**Homo sapiens Transmembrane protease serine 6 (TMPRSS6) [Q8IU80]**

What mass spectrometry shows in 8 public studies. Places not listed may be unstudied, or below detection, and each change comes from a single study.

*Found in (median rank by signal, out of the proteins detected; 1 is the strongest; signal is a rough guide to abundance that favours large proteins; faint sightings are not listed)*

  bile | rank 370 of 2000 (2 studies, 280 to 450)
  hepatocytes | rank 930 of 4500 (3 studies, 660 to 940)

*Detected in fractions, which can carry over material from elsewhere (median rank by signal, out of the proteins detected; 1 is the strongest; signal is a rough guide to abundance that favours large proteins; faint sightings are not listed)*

  liver, microsomes | rank 620 of 3800 (1 study)

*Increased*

  induced hepatocytes vs iPSCs, both control, in induced hepatocytes differentiated from human iPSCs in culture vs human induced pluripotent stem cells: quantified only in iHep control (n=5)

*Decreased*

  TNFa-mix vs untreated, in human Caco-2 cells: 2.5-fold (n=6)
  hepatocellular carcinoma tumor vs adjacent non-tumor tissue, in liver tissue from patients with hepatocellular carcinoma: 14-fold (n=124)

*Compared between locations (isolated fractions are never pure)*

  hepatic stellate cells vs hepatocytes, in Homo sapiens: quantified only in Hepatocytes (n=3)
  liver sinusoidal endothelial cells vs hepatocytes, in Homo sapiens: quantified only in Hepatocytes (n=3)